## Proteins near APEX2-SEC13 at ER exit sites in TECPR2-mutant human 293T cells (1 to 145 of 435)

SEC13 is part of the outer layer of the COPII coat that buds cargo carriers from ER exit sites, and it is also a nuclear pore component. APEX2 fused to SEC13 biotinylates nearby proteins in living cells, which are then captured on streptavidin and compared with cells expressing APEX2 alone. The cells carry a CRISPR-made truncation in TECPR2, the gene mutated in hereditary sensory and autonomic neuropathy 9 and proposed to support COPII-dependent ER export.

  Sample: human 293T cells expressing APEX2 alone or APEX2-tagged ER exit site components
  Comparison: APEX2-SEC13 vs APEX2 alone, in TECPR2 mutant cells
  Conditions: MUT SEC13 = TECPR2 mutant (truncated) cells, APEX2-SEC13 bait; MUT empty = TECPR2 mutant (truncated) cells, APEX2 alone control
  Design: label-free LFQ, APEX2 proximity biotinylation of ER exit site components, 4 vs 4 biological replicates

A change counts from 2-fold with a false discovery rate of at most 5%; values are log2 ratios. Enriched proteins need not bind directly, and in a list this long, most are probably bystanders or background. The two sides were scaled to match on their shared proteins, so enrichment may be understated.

Of 1067 proteins tested, 435 were enriched.

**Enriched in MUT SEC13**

| symbol | accession | log2 ratio | same direction in |
| --- | --- | --- | --- |
| SEC16A | O15027 | +7.2 | 4/4 |
| SEC31A | O94979 | +6.6 | 4/4 |
| SEC23A | Q15436 | +6.2 | 4/4 |
| USP9X | Q93008 | +6.0 | 4/4 |
| SEC23B | Q15437 | +5.9 | 4/4 |
| MAP1B | P46821 | +5.9 | 4/4 |
| ACTN4 | O43707 | +5.8 | 4/4 |
| VCP | P55072 | +5.5 | 4/4 |
| ATXN2L | Q8WWM7 | +5.4 | 4/4 |
| EIF3C/EIF3CL | Q99613 | +5.2 | 4/4 |
| SEC23IP | Q9Y6Y8 | +5.2 | 4/4 |
| FLNB | O75369 | +5.1 | 4/4 |
| IRS2 | Q9Y4H2 | +5.1 | 4/4 |
| SF3B1 | O75533 | +5.0 | 4/4 |
| EIF3A | Q14152 | +5.0 | 4/4 |
| UPF1 | Q92900 | +4.8 | 4/4 |
| AFDN | P55196 | +4.8 | 4/4 |
| RANBP2 | P49792 | +4.7 | 4/4 |
| CKAP5 | Q14008 | +4.6 | 4/4 |
| EPB41L2 | O43491 | +4.6 | 4/4 |
| IQGAP1 | P46940 | +4.5 | 4/4 |
| MDN1 | Q9NU22 | +4.5 | 4/4 |
| CLTC | Q00610 | +4.3 | 4/4 |
| PRRC2A | P48634 | +4.3 | 4/4 |
| EIF4G1 | E9PGM1 | +4.3 | 4/4 |
| SPTAN1 | Q13813 | +4.3 | 4/4 |
| PRRC2C | Q9Y520 | +4.2 | 4/4 |
| HUWE1 | Q7Z6Z7 | +4.2 | 4/4 |
| ESYT1 | Q9BSJ8 | +4.1 | 4/4 |
| SEC24B | O95487 | +4.0 | 4/4 |
| CTNND1 | O60716 | +4.0 | 4/4 |
| EIF4G3 | O43432 | +3.9 | 4/4 |
| SPTBN1 | Q01082 | +3.9 | 4/4 |
| TRIP12 | Q14669 | +3.9 | 4/4 |
| EPB41L3 | A8K968 | +3.8 | 4/4 |
| DYNC1H1 | Q14204 | +3.8 | 4/4 |
| ANXA11 | P50995 | +3.8 | 4/4 |
| UBAP2L | Q14157 | +3.8 | 4/4 |
| ANXA7 | P20073 | +3.7 | 4/4 |
| IPO7 | O95373 | +3.7 | 4/4 |
| PRMT1 | Q99873 | +3.7 | 4/4 |
| NUDT21 | O43809 | +3.6 | 4/4 |
| SEC24C | P53992 | +3.5 | 4/4 |
| IRS4 | O14654 | +3.5 | 4/4 |
| IPO5 | O00410 | +3.5 | 4/4 |
| FAM120A | Q9NZB2 | +3.4 | 4/4 |
| SPART | Q8N0X7 | +3.4 | 4/4 |
| EIF3B | P55884 | +3.4 | 4/4 |
| TLN1 | Q9Y490 | +3.4 | 4/4 |
| SNRNP200 | O75643 | +3.4 | 4/4 |
| ITPR3 | Q14573 | +3.4 | 4/4 |
| EPPK1 | P58107 | +3.3 | 4/4 |
| EDC4 | Q6P2E9 | +3.2 | 4/4 |
| PRPF8 | Q6P2Q9 | +3.2 | 4/4 |
| GCN1 | Q92616 | +3.2 | 4/4 |
| SMC2 | O95347 | +3.2 | 4/4 |
| DDX1 | Q92499 | +3.1 | 4/4 |
| NUP205 | Q92621 | +3.1 | 4/4 |
| EIF3E | P60228 | +3.0 | 4/4 |
| RTN4 | Q9NQC3 | +3.0 | 4/4 |
| SMARCC2 | Q8TAQ2 | +3.0 | 4/4 |
| SEC24A | O95486 | +3.0 | 4/4 |
| FLNA | P21333 | +3.0 | 4/4 |
| SUGP2 | Q8IX01 | +3.0 | 4/4 |
| IARS1 | P41252 | +2.9 | 4/4 |
| LIMA1 | Q9UHB6 | +2.9 | 4/4 |
| AIMP2 | Q13155 | +2.9 | 4/4 |
| CYFIP1 | Q7L576 | +2.9 | 4/4 |
| EEF1D | P29692 | +2.8 | 4/4 |
| DIDO1 | Q9BTC0 | +2.8 | 4/4 |
| CNOT1 | A5YKK6 | +2.8 | 4/4 |
| PPP6R1 | Q9UPN7 | +2.8 | 4/4 |

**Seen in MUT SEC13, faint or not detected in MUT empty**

| gene | accession | replicates detected |
| --- | --- | --- |
| SEC13 | P55735 | 4/4 |
| AKAP12 | Q02952 | 4/4 |
| EIF3L | Q9Y262 | 4/4 |
| TFG | Q92734 | 4/4 |
| EZR | P15311 | 4/4 |
| CEP170 | Q5SW79 | 4/4 |
| HGS | O14964 | 4/4 |
| GIT1 | Q9Y2X7 | 4/4 |
| TJP2 | Q9UDY2 | 4/4 |
| SPTBN2 | O15020 | 4/4 |
| AKAP13 | Q12802 | 4/4 |
| HECTD1 | Q9ULT8 | 4/4 |
| DIAPH1 | O60610 | 4/4 |
| SPAG9 | O60271 | 4/4 |
| DHX36 | Q9H2U1 | 4/4 |
| ITSN2 | Q9NZM3 | 4/4 |
| USP10 | Q14694 | 4/4 |
| GAPVD1 | F8W9S7 | 4/4 |
| AKAP1 | Q92667 | 4/4 |
| BIRC6 | Q9NR09 | 4/4 |
| UBR4 | Q5T4S7 | 4/4 |
| MAPRE1 | Q15691 | 4/4 |
| KIF11 | P52732 | 4/4 |
| TTK | P33981 | 4/4 |
| LASP1 | Q14847 | 4/4 |
| PRRC2B | Q5JSZ5 | 4/4 |
| UTRN | P46939 | 4/4 |
| WDR6 | Q9NNW5 | 4/4 |
| ARID1A | O14497 | 4/4 |
| PPP1R12A | O14974 | 4/4 |
| UBE2O | Q9C0C9 | 4/4 |
| ACTN1 | P12814 | 4/4 |
| LAS1L | Q9Y4W2 | 4/4 |
| USP47 | Q96K76 | 4/4 |
| MYCBP2 | O75592 | 4/4 |
| WNK1 | Q9H4A3 | 4/4 |
| ZYX | Q15942 | 4/4 |
| TNKS1BP1 | Q9C0C2 | 4/4 |
| CRYBG1 | Q9Y4K1 | 4/4 |
| PI4KA | P42356 | 4/4 |
| INF2 | Q27J81 | 4/4 |
| MAPRE2 | Q15555 | 4/4 |
| STAM | Q92783 | 4/4 |
| NOL9 | Q5SY16 | 4/4 |
| CLASP2 | E7ERI8 | 4/4 |
| ANK3 | Q12955 | 4/4 |
| SVIL | O95425 | 4/4 |
| SYNGR2 | O43760 | 4/4 |
| RABEP1 | Q15276 | 4/4 |
| POLR2A | P24928 | 4/4 |
| STAU1 | O95793 | 4/4 |
| YTHDF1 | Q9BYJ9 | 4/4 |
| CD2AP | Q9Y5K6 | 4/4 |
| SUPT16H | Q9Y5B9 | 4/4 |
| NCKAP1 | Q9Y2A7 | 4/4 |
| SIN3A | Q96ST3 | 4/4 |
| BCOR | Q6W2J9 | 4/4 |
| CLTA | P09496 | 4/4 |
| DSG2 | Q14126 | 4/4 |
| CC2D1A | Q6P1N0 | 4/4 |
| FAM98A | Q8NCA5 | 4/4 |
| ANKHD1 | Q8IWZ3 | 4/4 |
| SPTLC1 | O15269 | 4/4 |
| CDC42BPA | Q5VT25 | 4/4 |
| TUBGCP3 | Q96CW5 | 4/4 |
| BPTF | Q12830 | 4/4 |
| EXD2 | Q9NVH0 | 4/4 |
| IPO9 | Q96P70 | 4/4 |
| USP24 | Q9UPU5 | 4/4 |
| CAST | P20810 | 4/4 |
| CPSF7 | Q8N684 | 4/4 |
| NF1 | P21359 | 4/4 |
| ROCK2 | O75116 | 4/4 |

Among the most enriched proteins is COPII machinery: SEC16A, SEC31A, SEC23A, SEC23B, the SEC23-interacting protein SEC23IP and TFG, which organises ER exit sites. RANBP2 fits SEC13's second home at the nuclear pore. Proximity labelling marks neighbours of an overexpressed bait, not only direct binding partners.